**Targeted polar metabolites in particulate matter from bottom sea ice, western Antarctic Peninsula (HILIC, positive mode)**

Sea-ice cores were collected near Palmer Station in November 2018. The bottom 5 cm of each core, where ice algae concentrate, was melted in the dark into pre-filtered seawater so that cells would not burst from osmotic shock. The melt was then filtered, and polar metabolites on the filters were measured against a targeted standard panel by HILIC LC-MS in positive mode.

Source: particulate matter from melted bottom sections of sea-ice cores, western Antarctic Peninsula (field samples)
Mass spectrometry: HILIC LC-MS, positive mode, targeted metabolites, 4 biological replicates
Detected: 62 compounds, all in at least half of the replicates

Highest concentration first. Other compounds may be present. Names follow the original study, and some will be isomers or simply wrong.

rank,compound
1,Glucosylglycerol
2,Hypotaurine
3,N-Acetylserine
4,Glutamic acid
5,Betaine
6,Arginine
7,Aspartic acid
8,Glutamine
9,Alanine
10,Dimethylsulfoniopropionate
11,Guanine
12,Lysine
13,Guanosine
14,Adenosine
15,Tyrosine
16,Choline
17,Leucine or Isoleucine
18,Homarine
19,Glycerophosphocholine
20,beta-Alanine
21,Threonine
22,Serine
23,Histidine
24,Asparagine
25,Methionine
26,Ornithine
27,Glutathione disulfide
28,Hypoxanthine
29,4-Hydroxyisoleucine
30,Nicotinic acid or Nicotinamide
31,Cytidine
32,beta-Glutamic acid
33,Deoxyadenosine
34,Glycine
35,Trigonelline
36,Adenine
37,Carnitine
38,Citrulline
39,Cytosine
40,Methionine sulfoxide
41,Trimethylamine N-oxide
42,CAR 2:0
43,N-Acetylglucosamine
44,Chitobiose
45,Stachydrine
46,Ectoine
47,Cystine
48,Cystathionine
49,trans-4-Hydroxyproline
50,Trimethyllysine
51,Argininosuccinic acid
52,Ophthalmic acid
53,CAR 3:0
54,Creatine
55,N6-Acetyllysine
56,Muramic acid
57,Anserine
58,Turicine
59,6-Methyladenine
60,Methylmalonylcarnitine
61,Betonicine
62,S-Adenosylhomocysteine

Glucosylglycerol, hypotaurine and glycine betaine sit near the top, alongside common amino acids such as glutamic acid and aspartic acid, with dimethylsulfoniopropionate in the top ten. This fits a brine-adapted algal community that accumulates compatible solutes.